## Arabidopsis thaliana GSTU10, Glutathione S-transferase U10 [Q9CA57]

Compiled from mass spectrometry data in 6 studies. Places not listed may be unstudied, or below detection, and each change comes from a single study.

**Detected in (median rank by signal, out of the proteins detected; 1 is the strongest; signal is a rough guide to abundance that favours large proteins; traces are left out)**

- root; #3500 of 7600 (3 studies, 1800 to 4800)

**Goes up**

- Cvi-0 vs Col-0, freshly harvested seeds, monosomal fraction, in seeds of Arabidopsis thaliana accession Cvi-0 vs seeds of Arabidopsis thaliana accession Col-0: quantified only in Cvi FH mono (n=3)
- snap33-1 mutant vs wild type, in 12-day-old Arabidopsis thaliana seedlings: 5.6x (n=3)
- nitrogen starvation vs control with nitrogen, in Arabidopsis thaliana Col-0 plants: 7.2x (n=4)
- nitrogen starvation vs control with nitrogen, in atg5 knockout, in Arabidopsis thaliana plants: 16x (n=4)
- nitrogen starvation vs control with nitrogen, in atg7 knockout, in Arabidopsis thaliana plants: 12x (n=4)
- nitrogen starvation vs control with nitrogen, in atg8 nine-gene mutant, in Arabidopsis thaliana plants: 5x (n=4)

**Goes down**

- 10 mM KNO3 vs 1 mM KNO3, in nlp7 mutant, in roots of 11-day-old Arabidopsis thaliana seedlings: 2.5x (n=4)
- 10 mM KNO3 vs 1 mM KNO3, in anac mutant, in roots of 11-day-old Arabidopsis thaliana seedlings: 3.4x (n=3)